Oryza sativa Os02g0437800 Os02g0437800 protein

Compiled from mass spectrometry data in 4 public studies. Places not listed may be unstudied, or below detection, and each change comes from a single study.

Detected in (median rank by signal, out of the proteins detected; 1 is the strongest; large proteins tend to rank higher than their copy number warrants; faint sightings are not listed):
- leaf  rank 3000 of 7500 (3 studies, 2700 to 4200)
- shoot (Oryza sativa with Rhizoctonia solani)  rank 2300 of 4300 (1 study)
- shoot  rank 2500 of 4300 (1 study)
- seed  rank 3200 of 6000 (1 study)